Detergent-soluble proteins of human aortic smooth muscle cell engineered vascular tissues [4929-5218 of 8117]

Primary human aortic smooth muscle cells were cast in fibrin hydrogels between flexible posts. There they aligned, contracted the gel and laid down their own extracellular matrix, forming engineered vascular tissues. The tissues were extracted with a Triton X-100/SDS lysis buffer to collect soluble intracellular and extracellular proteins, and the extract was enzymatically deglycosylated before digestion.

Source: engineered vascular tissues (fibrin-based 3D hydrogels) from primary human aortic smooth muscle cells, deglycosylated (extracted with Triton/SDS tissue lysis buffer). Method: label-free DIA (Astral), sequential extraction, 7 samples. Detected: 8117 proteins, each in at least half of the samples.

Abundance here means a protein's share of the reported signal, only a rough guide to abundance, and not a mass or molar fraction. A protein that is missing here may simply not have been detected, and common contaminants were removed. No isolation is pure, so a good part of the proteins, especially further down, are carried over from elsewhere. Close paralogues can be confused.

gene name	protein id	protein	share (ppm)	annotated in
OARD1	Q9Y530	ADP-ribose glycohydrolase OARD1	9.7	nucleus and nucleoplasm
GTPBP6	O43824	Putative GTP-binding protein 6	9.7	
SPHK2	Q9NRA0	Sphingosine kinase 2	9.7	cytoplasm and nucleus
RTN2	O75298	Reticulon-2	9.7	endoplasmic reticulum and sarcoplasmic reticulum membrane
APAF1	O14727	Apoptotic protease-activating factor 1	9.7	cytoplasm
RILPL2	A4IFK7	RILP-like protein 2	9.7	cytoplasm and cytosol
PBK	Q96KB5	Lymphokine-activated killer T-cell-originated protein kinase	9.7	
BSCL2	Q96G97	Seipin	9.7	endoplasmic reticulum and lipid droplet
RNF114	Q9Y508	E3 ubiquitin-protein ligase RNF114	9.7	cytoplasm and nucleus
PSMG4	Q5JS54	Proteasome assembly chaperone 4	9.7	
SIKE1	Q9BRV8	Suppressor of IKBKE 1	9.7	cytoplasm
PARP12	Q9H0J9	Protein mono-ADP-ribosyltransferase PARP12	9.7	nucleus and Golgi
CPNE7	Q9UBL6	Copine-7	9.7	cytoplasm and nucleus
PLPP6	Q8IY26	Polyisoprenoid diphosphate/phosphate phosphohydrolase PLPP6	9.6	endoplasmic reticulum and nucleus
MTFR1L	Q9H019	Mitochondrial fission regulator 1-like	9.6	mitochondrion
BCL9L	Q86UU0	B-cell CLL/lymphoma 9-like protein	9.6	nucleus
BUD23	O43709	18S rRNA (guanine-N(7))-methyltransferase	9.6	nucleus and nucleoplasm
CAMKK1	Q8N5S9	Calcium/calmodulin-dependent protein kinase kinase 1	9.6	cytoplasm and nucleus
RHBDD1	Q8TEB9	Rhomboid-related protein 4	9.6	endoplasmic reticulum and mitochondrion
LIMK1	P53667	LIM domain kinase 1	9.6	cytoplasm and nucleus
SHB	Q15464	SH2 domain-containing adapter protein B	9.6	cytoplasm and cell membrane
AKAP11	Q9UKA4	A-kinase anchor protein 11	9.6	cytoplasm and cytoskeleton
GPAT4	Q86UL3	Glycerol-3-phosphate acyltransferase 4	9.6	endoplasmic reticulum
PI4K2B	Q8TCG2	Phosphatidylinositol 4-kinase type 2-beta	9.6	cytoplasm and cytosol
TLE1	Q04724	Transducin-like enhancer protein 1	9.6	nucleus
DMXL1	Q9Y485	DmX-like protein 1	9.6	
TMEM131	Q92545	Transmembrane protein 131	9.6	membrane
WASF3	Q9UPY6	Actin-binding protein WASF3	9.6	cytoplasm and cytoskeleton
PHF3	Q92576	PHD finger protein 3	9.6	
CHD1L	Q86WJ1	Chromodomain-helicase-DNA-binding protein 1-like	9.6	nucleus and chromosome
MTMR2	Q13614	Phosphatidylinositol-3,5-bisphosphate 3-phosphatase MTMR2	9.6	cytoplasm and early endosome membrane
SEPTIN5	Q99719	Septin-5	9.6	cytoplasm and cytoskeleton
AGFG2	O95081	Arf-GAP domain and FG repeat-containing protein 2	9.6	
TANGO2	Q6ICL3	Transport and Golgi organization protein 2 homolog	9.5	cytoplasm and mitochondrion
MTCL2	O94964	Microtubule cross-linking factor 2	9.5	cytoplasm and cytoskeleton
LSM14B	Q9BX40	Protein LSM14 homolog B	9.5	cytoplasm and cytoplasmic ribonucleoprotein granule
IL1RN	P18510	Interleukin-1 receptor antagonist protein	9.5	secreted and cytoplasm
TFCP2	Q12800	Alpha-globin transcription factor CP2	9.5	nucleus
BACE1	P56817	Beta-secretase 1	9.5	cell membrane and Golgi
RMDN2	Q96LZ7	Regulator of microtubule dynamics protein 2	9.5	membrane and cytoplasm
CCDC25	Q86WR0	Coiled-coil domain-containing protein 25	9.5	cell membrane and endomembrane system
PARG	Q86W56	Poly(ADP-ribose) glycohydrolase	9.5	nucleus and cytoplasm
QTRT2	Q9H974	Queuine tRNA-ribosyltransferase accessory subunit 2	9.5	cytoplasm and mitochondrion
COMTD1	Q86VU5	Catechol O-methyltransferase domain-containing protein 1	9.5	membrane
POLR2K	P53803	DNA-directed RNA polymerases I, II, and III subunit RPABC4	9.5	nucleus and nucleolus
SIRT2	Q8IXJ6	NAD-dependent protein deacetylase sirtuin-2	9.5	nucleus and cytoplasm
SSNA1	O43805	Microtubule nucleation factor SSNA1	9.5	nucleus and cytoplasm
STARD7	Q9NQZ5	StAR-related lipid transfer protein 7, mitochondrial	9.5	mitochondrion
CWC27	Q6UX04	Spliceosome-associated protein CWC27 homolog	9.5	nucleus
MRPL34	Q9BQ48	Large ribosomal subunit protein bL34m	9.5	mitochondrion
MAP3K7	A2VDU3	Mitogen-activated protein kinase kinase kinase 7	9.5	cytoplasm and cell membrane
VPS8	Q8N3P4	Vacuolar protein sorting-associated protein 8 homolog	9.4	early endosome
MED16	Q9Y2X0	Mediator of RNA polymerase II transcription subunit 16	9.4	nucleus
CARMIL1	Q5VZK9	F-actin-uncapping protein LRRC16A	9.4	cytoplasm and cytoskeleton
SARDH	Q9UL12	Sarcosine dehydrogenase, mitochondrial	9.4	mitochondrion
TAX1BP1	Q86VP1	Tax1-binding protein 1	9.4	cytoplasm and mitochondrion
CAMKK2	Q96RR4	Calcium/calmodulin-dependent protein kinase kinase 2	9.4	nucleus and cytoplasm
GGACT	Q9BVM4	Gamma-glutamylaminecyclotransferase	9.4	
SPDL1	Q96EA4	Protein Spindly	9.4	cytoplasm and cytoskeleton
C11orf24	Q96F05	Uncharacterized protein C11orf24	9.4	cell membrane and Golgi
FER	P16591	Tyrosine-protein kinase Fer	9.4	cytoplasm and cytoskeleton
PEAR1	Q5VY43	Platelet endothelial aggregation receptor 1	9.4	cell membrane and cell projection
EDEM1	Q92611	ER degradation-enhancing alpha-mannosidase-like protein 1	9.4	endoplasmic reticulum
PECR	Q9BY49	Peroxisomal trans-2-enoyl-CoA reductase	9.4	peroxisome
ROR1	Q01973	Inactive tyrosine-protein kinase transmembrane receptor ROR1	9.4	membrane and cell projection
RPS6KB1	P23443	Ribosomal protein S6 kinase beta-1	9.4	synapse and synaptosome
CDK7	P50613	Cyclin-dependent kinase 7	9.4	nucleus and cytoplasm
IMPACT	Q9P2X3	Protein IMPACT	9.4	cytoplasm
GNAI1	P63096	Guanine nucleotide-binding protein G(i) subunit alpha-1	9.4	nucleus and cytoplasm
RING1	Q06587	E3 ubiquitin-protein ligase RING1	9.4	nucleus
AACS	Q86V21	Acetoacetyl-CoA synthetase	9.3	cytoplasm and cytosol
THTPA	Q9BU02	Thiamine-triphosphatase	9.3	cytoplasm
TPCN1	Q9ULQ1	Two pore channel protein 1	9.3	lysosome and endosome membrane
HRG	P04196	Histidine-rich glycoprotein	9.3	secreted
BCAR1	P56945	Breast cancer anti-estrogen resistance protein 1	9.3	cell junction and focal adhesion
DESI1	Q6ICB0	Desumoylating isopeptidase 1	9.3	cytoplasm and nucleus
CYP2S1	Q96SQ9	Cytochrome P450 2S1	9.3	endoplasmic reticulum and microsome membrane
REV3L	O60673	DNA polymerase zeta catalytic subunit	9.3	nucleus
RBSN	Q9H1K0	Rabenosyn-5	9.3	cell membrane and early endosome membrane
TECPR1	Q7Z6L1	Tectonin beta-propeller repeat-containing protein 1	9.3	cytoplasmic vesicle and autophagosome membrane
CMPK2	Q5EBM0	UMP-CMP kinase 2, mitochondrial	9.3	mitochondrion
ZFYVE1	Q9HBF4	Zinc finger FYVE domain-containing protein 1	9.3	Golgi and endoplasmic reticulum
SFT2D2	O95562	Vesicle transport protein SFT2B	9.3	membrane
TAF10	Q12962	Transcription initiation factor TFIID subunit 10	9.3	nucleus
ABHD13	Q7L211	Protein ABHD13	9.3	membrane
CNOT6L	Q96LI5	CCR4-NOT transcription complex subunit 6-like	9.3	cytoplasm and nucleus
NEO1	Q92859	Neogenin	9.3	cell membrane
RNF149	Q8NC42	E3 ubiquitin-protein ligase RNF149	9.3	membrane
CEBPZ	Q03701	CCAAT/enhancer-binding protein zeta	9.3	nucleus
CDC16	Q13042	Cell division cycle protein 16 homolog	9.3	cytoplasm and cytoskeleton
DIMT1	Q9UNQ2	Dimethyladenosine transferase	9.3	nucleus and nucleoplasm
RGP1	Q92546	RAB6A-GEF complex partner protein 2	9.3	cytoplasm and cytosol
MCM7	P33993	DNA replication licensing factor MCM7	9.3	nucleus and chromosome
RNF123	Q5XPI4	E3 ubiquitin-protein ligase RNF123	9.2	cytoplasm
MFSD8	Q8NHS3	Major facilitator superfamily domain-containing protein 8	9.2	endosome membrane and lysosome
PLPP1	O14494	Phospholipid phosphatase 1	9.2	cell membrane and apical cell membrane
YTHDC2	Q9H6S0	3'-5' RNA helicase YTHDC2	9.2	cytoplasm and perinuclear region
DAPK3	O43293	Death-associated protein kinase 3	9.2	nucleus and pml body
CCNDBP1	O95273	Cyclin-D1-binding protein 1	9.2	cytoplasm and nucleus
FGGY	Q96C11	FGGY carbohydrate kinase domain-containing protein	9.2	
BRD2	P25440	Bromodomain-containing protein 2	9.2	nucleus and chromosome
NAA20	P61599	N-alpha-acetyltransferase 20	9.2	cytoplasm and nucleus
TLE3	Q04726	Transducin-like enhancer protein 3	9.2	nucleus
NEDD4	P46934	E3 ubiquitin-protein ligase NEDD4	9.2	cytoplasm and nucleus
MORC3	Q14149	MORC family CW-type zinc finger protein 3	9.2	nucleus and nucleoplasm
SMG1	Q96Q15	Serine/threonine-protein kinase SMG1	9.2	nucleus and cytoplasm
HEMK2	Q9Y5N5	Methyltransferase HEMK2	9.2	nucleus
KIAA1217	Q5T5P2	Sickle tail protein homolog	9.2	cytoplasm and cytoskeleton
ADGRA2	Q96PE1	Adhesion G protein-coupled receptor A2	9.2	cell membrane and cell projection
PPAT	Q06203	Amidophosphoribosyltransferase	9.2	
NLRX1	Q86UT6	NLR family member X1	9.2	mitochondrion
RPUSD2	Q8IZ73	Pseudouridylate synthase RPUSD2	9.1	
DNAJB14	Q8TBM8	DnaJ homolog subfamily B member 14	9.1	endoplasmic reticulum and nucleus
DPY19L4	Q7Z388	Probable C-mannosyltransferase DPY19L4	9.1	membrane
RPS6KC1	Q96S38	Ribosomal protein S6 kinase delta-1	9.1	cytoplasm and membrane
MTG1	Q9BT17	Mitochondrial ribosome-associated GTPase 1	9.1	mitochondrion
DGUOK	Q16854	Deoxyguanosine kinase, mitochondrial	9.1	mitochondrion
PIP4K2B	P78356	Phosphatidylinositol 5-phosphate 4-kinase type-2 beta	9.1	endoplasmic reticulum and cell membrane
BBS2	Q9BXC9	BBSome complex member BBS2	9.1	cell projection and cilium membrane
DCAF6	Q58WW2	DDB1- and CUL4-associated factor 6	9.1	nucleus
DICER1	Q9UPY3	Endoribonuclease Dicer	9.1	cytoplasm and perinuclear region
MCM5	P33992	DNA replication licensing factor MCM5	9.1	nucleus and chromosome
CEP43	O95684	Centrosomal protein 43	9.1	cytoplasm and cytoskeleton
FASTK	Q14296	Fas-activated serine/threonine kinase	9.1	mitochondrion
SPATS2	Q86XZ4	Spermatogenesis-associated serine-rich protein 2	9.1	cytoplasm
MAP2	P11137	Microtubule-associated protein 2	9.1	cytoplasm and cytoskeleton
ARHGEF18	Q6ZSZ5	Rho guanine nucleotide exchange factor 18	9.1	cytoplasm and cytoskeleton
ZDHHC5	Q9C0B5	Palmitoyltransferase ZDHHC5	9.1	cell membrane and synapse
OSGEPL1	Q9H4B0	tRNA N6-adenosine threonylcarbamoyltransferase, mitochondrial	9.1	mitochondrion
ZNF346	Q9UL40	Zinc finger protein 346	9.1	nucleus and nucleolus
PCOLCE2	Q9UKZ9	Procollagen C-endopeptidase enhancer 2	9.1	secreted
EXOSC1	Q9Y3B2	Exosome complex component CSL4	9	nucleus and nucleolus
MED10	Q3ZCF2	Mediator of RNA polymerase II transcription subunit 10	9	nucleus
MED1	Q15648	Mediator of RNA polymerase II transcription subunit 1	9	nucleus
TMUB2	Q71RG4	Transmembrane and ubiquitin-like domain-containing protein 2	9	membrane
SLC25A15	Q9Y619	Mitochondrial ornithine transporter 1	9	mitochondrion
YJU2	Q9BW85	Splicing factor YJU2	9	nucleus
MCC	P23508	Colorectal mutant cancer protein	9	cell membrane and cell projection
PUM3	Q15397	Pumilio homolog 3	9	nucleus and nucleolus
PPP2R5B	Q15173	Serine/threonine-protein phosphatase 2A 56 kDa regulatory subunit beta isoform	9	cytoplasm
SMN1	Q16637	Survival motor neuron protein	9	nucleus and gem
CAMLG	P49069	Guided entry of tail-anchored proteins factor CAMLG	9	endoplasmic reticulum
DTX3	Q8N9I9	Probable E3 ubiquitin-protein ligase DTX3	9	cytoplasm
HDHD3	Q9BSH5	Haloacid dehalogenase-like hydrolase domain-containing protein 3	9	
KLHDC4	Q8TBB5	Kelch domain-containing protein 4	9	
PIGB	Q92521	GPI alpha-1,2-mannosyltransferase 3	9	endoplasmic reticulum
CCBE1	Q6UXH8	Collagen and calcium-binding EGF domain-containing protein 1	9	secreted
CEP41	Q9BYV8	Centrosomal protein of 41 kDa	9	cytoplasm and cytoskeleton
PHACTR4	Q8IZ21	Phosphatase and actin regulator 4	9	cytoplasm and cell projection
PLAU	P00749	Urokinase-type plasminogen activator	9	secreted
PDS5A	Q29RF7	Sister chromatid cohesion protein PDS5 homolog A	9	nucleus
MBTPS2	O43462	Membrane-bound transcription factor site-2 protease	9	membrane and cytoplasm
CHD2	O14647	Chromodomain-helicase-DNA-binding protein 2	9	nucleus
TRIP13	Q15645	Pachytene checkpoint protein 2 homolog	9	
AZGP1	P25311	Zinc-alpha-2-glycoprotein	8.9	secreted
TUT7	Q5VYS8	Terminal uridylyltransferase 7	8.9	cytoplasm
SLC25A46	Q96AG3	Mitochondrial outer membrane protein SLC25A46	8.9	mitochondrion
GLCE	O94923	D-glucuronyl C5-epimerase	8.9	Golgi
CAV2	P51636	Caveolin-2	8.9	nucleus and cytoplasm
ZC3H13	Q5T200	Zinc finger CCCH domain-containing protein 13	8.9	nucleus and nucleoplasm
ZFTRAF1	P0DTL6	Zinc finger TRAF-type-containing protein 1	8.9	cytoplasm and perinuclear region
TRIM14	Q14142	Tripartite motif-containing protein 14	8.9	mitochondrion and cytoplasmic vesicle
PHF2	O75151	Lysine-specific demethylase PHF2	8.9	nucleus and nucleolus
MORF4L2	Q15014	Mortality factor 4-like protein 2	8.9	nucleus
SAP130	Q9H0E3	Histone deacetylase complex subunit SAP130	8.9	nucleus
CNOT11	Q9UKZ1	CCR4-NOT transcription complex subunit 11	8.9	cytoplasm and nucleus
NME4	O00746	Nucleoside diphosphate kinase, mitochondrial	8.9	mitochondrion
TRIM5	Q9C035	Tripartite motif-containing protein 5	8.9	cytoplasm and nucleus
DBR1	Q9UK59	Lariat debranching enzyme	8.9	nucleus
CBR4	Q8N4T8	3-oxoacyl-[acyl-carrier-protein] reductase	8.9	mitochondrion
MRPL14	Q6P1L8	Large ribosomal subunit protein uL14m	8.9	mitochondrion
KRT18	P05783	Keratin, type I cytoskeletal 18	8.9	nucleus and cytoplasm
UVRAG	Q9P2Y5	UV radiation resistance-associated gene protein	8.9	late endosome and lysosome
CHIC2	Q9UKJ5	Cysteine-rich hydrophobic domain-containing protein 2	8.9	cell membrane and cytoplasmic vesicle
NT5C3B	Q969T7	7-methylguanosine phosphate-specific 5'-nucleotidase	8.9	cytoplasm
RIOX1	Q9H6W3	Ribosomal oxygenase 1	8.9	nucleus and nucleolus
NCDN	Q9UBB6	Neurochondrin	8.9	cytoplasm and cytosol
FARP2	O94887	FERM, ARHGEF and pleckstrin domain-containing protein 2	8.9	
MCAT	Q8IVS2	Malonyl-CoA-acyl carrier protein transacylase, mitochondrial	8.8	mitochondrion
PHLDA3	Q9Y5J5	Pleckstrin homology-like domain family A member 3	8.8	cytoplasm and membrane
TRIM38	O00635	E3 ubiquitin-protein ligase TRIM38	8.8	cytoplasm
TFB2M	Q9H5Q4	Dimethyladenosine transferase 2, mitochondrial	8.8	mitochondrion
GTF2H2C	Q6P1K8	General transcription factor IIH subunit 2-like protein	8.8	nucleus
SMARCC1	Q92922	SWI/SNF complex subunit SMARCC1	8.8	nucleus and cytoplasm
NDUFA1	O15239	NADH dehydrogenase [ubiquinone] 1 alpha subcomplex subunit 1	8.8	mitochondrion
SLC27A3	Q5K4L6	Long-chain fatty acid transport protein 3	8.8	mitochondrion
VEGFA	P15692	Vascular endothelial growth factor A, long form	8.8	cytoplasm and nucleus
RELL1	Q8IUW5	RELT-like protein 1	8.8	cell membrane
CDR2L	Q86X02	Cerebellar degeneration-related protein 2-like	8.8	
NFXL1	Q6ZNB6	NF-X1-type zinc finger protein NFXL1	8.8	membrane
AKAP10	O43572	A-kinase anchor protein 10, mitochondrial	8.8	mitochondrion and membrane
SAMD4B	Q5PRF9	Protein Smaug homolog 2	8.8	cytoplasm and nucleus
MOB3A	Q96BX8	MOB kinase activator 3A	8.8	
HEATR1	Q9H583	HEAT repeat-containing protein 1	8.8	nucleus and nucleolus
TIGAR	Q9NQ88	Fructose-2,6-bisphosphatase TIGAR	8.8	cytoplasm and nucleus
SHC3	Q92529	SHC-transforming protein 3	8.7	
HEATR5A	Q86XA9	HEAT repeat-containing protein 5A	8.7	
CLDND1	Q9NY35	Claudin domain-containing protein 1	8.7	cell junction and tight junction
RBM3	P98179	RNA-binding protein 3	8.7	nucleus and cytoplasm
CRADD	P78560	Death domain-containing protein CRADD	8.7	cytoplasm and nucleus
TRMT1L	Q7Z2T5	tRNA (guanine(27)-N(2))-dimethyltransferase	8.7	nucleus and nucleolus
NR2C2AP	Q86WQ0	Nuclear receptor 2C2-associated protein	8.7	nucleus
INTS14	Q96SY0	Integrator complex subunit 14	8.7	nucleus
GALNT11	Q8NCW6	Polypeptide N-acetylgalactosaminyltransferase 11	8.7	Golgi
VHL	P40337	von Hippel-Lindau disease tumor suppressor	8.7	cytoplasm and cell membrane
AP5Z1	O43299	AP-5 complex subunit zeta-1	8.7	cytoplasm and nucleus
SPRY4	Q9C004	Protein sprouty homolog 4	8.7	cytoplasm and cell projection
ERCC2	P18074	General transcription and DNA repair factor IIH helicase subunit XPD	8.7	nucleus and cytoplasm
PGGHG	Q32M88	Protein-glucosylgalactosylhydroxylysine glucosidase	8.7	
SELENOI	Q9C0D9	Ethanolaminephosphotransferase 1	8.7	endoplasmic reticulum
CCDC186	Q7Z3E2	Coiled-coil domain-containing protein 186	8.7	
RFX1	P22670	MHC class II regulatory factor RFX1	8.7	nucleus
VAV2	P52735	Guanine nucleotide exchange factor VAV2	8.7	
JUNB	P17275	Transcription factor JunB	8.7	nucleus
TNFAIP8	O95379	Tumor necrosis factor alpha-induced protein 8	8.7	cytoplasm
NME6	O75414	Nucleoside diphosphate kinase 6	8.7	
GALNT12	Q8IXK2	Polypeptide N-acetylgalactosaminyltransferase 12	8.7	Golgi
CAPN7	Q9Y6W3	Calpain-7	8.6	nucleus
MALT1	Q9UDY8	Mucosa-associated lymphoid tissue lymphoma translocation protein 1	8.6	cytoplasm and perinuclear region
TMEM200A	Q86VY9	Transmembrane protein 200A	8.6	membrane
WDR24	Q96S15	GATOR2 complex protein WDR24	8.6	lysosome
MLYCD	O95822	Malonyl-CoA decarboxylase, mitochondrial	8.6	cytoplasm and mitochondrion
SNX33	Q8WV41	Sorting nexin-33	8.6	cytoplasm and cytosol
UBAP2	Q5T6F2	Ubiquitin-associated protein 2	8.6	nucleus and chromosome
HMG20A	Q9NP66	High mobility group protein 20A	8.6	nucleus
DHX16	O60231	Pre-mRNA-splicing factor ATP-dependent RNA helicase DHX16	8.6	nucleus and nucleoplasm
HDAC3	O15379	Histone deacetylase 3	8.6	nucleus and chromosome
MED29	A1A4Q8	Mediator of RNA polymerase II transcription subunit 29	8.6	nucleus
ANGPTL4	Q9BY76	Angiopoietin-related protein 4	8.6	secreted and extracellular space
SYNGR2	O43760	Synaptogyrin-2	8.6	cytoplasmic vesicle membrane and cytoplasmic vesicle
APLF	Q8IW19	Aprataxin and PNK-like factor	8.6	nucleus and chromosome
ENTPD5	O75356	Nucleoside diphosphate phosphatase ENTPD5	8.6	endoplasmic reticulum and secreted
NSMCE3	Q96MG7	Non-structural maintenance of chromosomes element 3 homolog	8.6	cytoplasm and nucleus
DCTPP1	Q9H773	dCTP pyrophosphatase 1	8.6	mitochondrion and nucleus
FBXO7	Q9Y3I1	F-box only protein 7	8.5	cytoplasm and nucleus
AAR2	Q9Y312	Protein AAR2 homolog	8.5	
POLR3D	P05423	DNA-directed RNA polymerase III subunit RPC4	8.5	nucleus
KLHL9	Q2T9Z7	Kelch-like protein 9	8.5	
MINK1	Q8N4C8	Misshapen-like kinase 1	8.5	cytoplasm and postsynaptic density
ZC3HAV1L	Q96H79	Zinc finger CCCH-type antiviral protein 1-like	8.5	
MDC1	Q14676	Mediator of DNA damage checkpoint protein 1	8.5	nucleus and chromosome
NAAA	Q02083	N-acylethanolamine-hydrolyzing acid amidase	8.5	lysosome and membrane
CCDC51	Q96ER9	Mitochondrial potassium channel	8.5	mitochondrion
APH1B	Q8WW43	Gamma-secretase subunit APH-1B	8.5	membrane
TMEM160	Q24JY6	Transmembrane protein 160	8.5	mitochondrion
MTFP1	Q9UDX5	Mitochondrial fission process protein 1	8.5	mitochondrion
ABCC4	O15439	ATP-binding cassette sub-family C member 4	8.5	basolateral cell membrane and apical cell membrane
C1orf122	Q6ZSJ8	Uncharacterized protein C1orf122	8.5	
ZNFX1	Q9P2E3	NFX1-type zinc finger-containing protein 1	8.5	mitochondrion and cytoplasm
RSL24D1	Q3SZ12	Probable ribosome biogenesis protein RLP24	8.5	nucleus and nucleolus
PIGU	Q9H490	GPI-anchor transamidase component PIGU	8.5	endoplasmic reticulum
APBA3	O96018	Amyloid-beta A4 precursor protein-binding family A member 3	8.5	cytoplasm and perinuclear region
TMEM209	Q96SK2	Transmembrane protein 209	8.5	membrane and nucleus
UBR2	Q8IWV8	E3 ubiquitin-protein ligase UBR2	8.5	nucleus and chromosome
ARMC8	Q8IUR7	Armadillo repeat-containing protein 8	8.5	nucleus and cytoplasm
TTC7B	Q86TV6	Tetratricopeptide repeat protein 7B	8.5	cytoplasm and cytosol
NAA38	Q9BRA0	N-alpha-acetyltransferase 38, NatC auxiliary subunit	8.5	cytoplasm and nucleus
RELB	Q01201	Transcription factor RelB	8.5	nucleus and cytoplasm
PPP2R2D	Q66LE6	Serine/threonine-protein phosphatase 2A 55 kDa regulatory subunit B delta isoform	8.5	cytoplasm
STAU2	Q9NUL3	Double-stranded RNA-binding protein Staufen homolog 2	8.5	cytoplasm and nucleus
STOML1	Q9UBI4	Stomatin-like protein 1	8.5	membrane and late endosome membrane
DNAJB6	O75190	DnaJ homolog subfamily B member 6	8.5	cytoplasm and perinuclear region
UCK2	Q9BZX2	Uridine-cytidine kinase 2	8.5	
TARBP1	Q13395	tRNA (guanosine(18)-2'-O)-methyltransferase TARBP1	8.5	
CPEB4	Q17RY0	Cytoplasmic polyadenylation element-binding protein 4	8.5	cytoplasm and cell projection
NUBPL	Q8TB37	Iron-sulfur cluster transfer protein NUBPL	8.5	mitochondrion
PEX5	P50542	Peroxisomal targeting signal 1 receptor	8.4	cytoplasm and cytosol
BMPER	Q8N8U9	BMP-binding endothelial regulator protein	8.4	secreted
CDK14	O94921	Cyclin-dependent kinase 14	8.4	cell membrane and cytoplasm
CTH	P32929	Cystathionine gamma-lyase	8.4	cytoplasm
WAC	Q9BTA9	WW domain-containing adapter protein with coiled-coil	8.4	nucleus
INTS4	Q96HW7	Integrator complex subunit 4	8.4	nucleus and cytoplasm
ATF2	P15336	Cyclic AMP-dependent transcription factor ATF-2	8.4	nucleus and cytoplasm
GLE1	Q53GS7	mRNA export factor GLE1	8.4	nucleus and cytoplasm
ARIH2	O95376	E3 ubiquitin-protein ligase ARIH2	8.4	nucleus and cytoplasm
CEP170B	Q9Y4F5	Centrosomal protein of 170 kDa protein B	8.4	cytoplasm and cytoskeleton
STRIP1	Q0P5J8	Striatin-interacting protein 1	8.4	cytoplasm
SESN2	P58004	Sestrin-2	8.4	cytoplasm
PHF23	Q9BUL5	PHD finger protein 23	8.4	nucleus and cytoplasm
SLMAP	Q14BN4	Sarcolemmal membrane-associated protein	8.4	cell membrane and sarcolemma
PIKFYVE	Q9Y2I7	1-phosphatidylinositol 3-phosphate 5-kinase	8.4	endosome membrane and early endosome membrane
CMC4	P56277	Cx9C motif-containing protein 4	8.4	mitochondrion
ZDHHC17	Q8IUH5	Palmitoyltransferase ZDHHC17	8.4	Golgi and cytoplasmic vesicle membrane
TMED8	Q6PL24	Protein TMED8	8.3	
JPT1	Q9UK76	Jupiter microtubule associated homolog 1	8.3	nucleus and cytoplasm
SLC16A2	P36021	Monocarboxylate transporter 8	8.3	cell membrane and apical cell membrane
CASP8	Q14790	Caspase-8	8.3	cytoplasm and nucleus
GGA3	Q9NZ52	ADP-ribosylation factor-binding protein GGA3	8.3	Golgi and endosome membrane
RANBP10	Q6VN20	Ran-binding protein 10	8.3	cytoplasm and cytosol
TOR3A	Q9H497	Torsin-3A	8.3	cytoplasm and endoplasmic reticulum